# TAP2 Uncharacterized protein in Sus scrofa

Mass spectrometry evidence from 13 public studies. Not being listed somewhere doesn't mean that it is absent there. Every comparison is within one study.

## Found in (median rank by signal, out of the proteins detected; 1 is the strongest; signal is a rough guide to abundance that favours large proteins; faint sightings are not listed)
* endometrium — rank 610 of 5100 (1 study)
* artery — rank 430 of 2100 (1 study)
* jejunum — rank 550 of 3500 (1 study)
* peripheral blood mononuclear cells — rank 680 of 2800 (1 study)
* jejunum — rank 530 of 1300 (1 study)
* duodenum — rank 890 of 3500 (1 study)
* stomach fundus — rank 740 of 2400 (1 study)
* jejunum (Sus scrofa domesticus with Porcine epidemic diarrhea virus) — rank 570 of 1300 (1 study)
* lung — rank 1300 of 6100 (1 study)
* proximal colon — rank 1200 of 3500 (1 study)
* distal colon — rank 1200 of 3200 (1 study)
* lung lower lobe — rank 1300 of 3200 (1 study)
* anterior pituitary cells — rank 1800 of 6400 (1 study)
* lung — rank 1600 of 4600 (1 study)
* stomach pylorus — rank 1300 of 3000 (1 study)
* lung upper lobe — rank 1300 of 2900 (1 study)
* ileum — rank 1600 of 3300 (1 study)
* pancreatic ductal organoids — rank 2900 of 8300 (1 study)
* heart left ventricle — rank 2100 of 3500 (1 study)
* cecum — rank 2200 of 3500 (1 study)
* longissimus dorsi muscle — rank 2900 of 5100 (1 study)
* pancreas — rank 4700 of 6900 (1 study)

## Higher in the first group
* 6 months vs 0 months old, large-body Lijiang pigs [longissimus dorsi muscle of large-body Lijiang pigs]: 2.4× (n=3)

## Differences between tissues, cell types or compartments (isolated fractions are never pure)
* jejunum vs proximal colon [gastrointestinal mucus of adult pig]: 1.4× higher (n=3)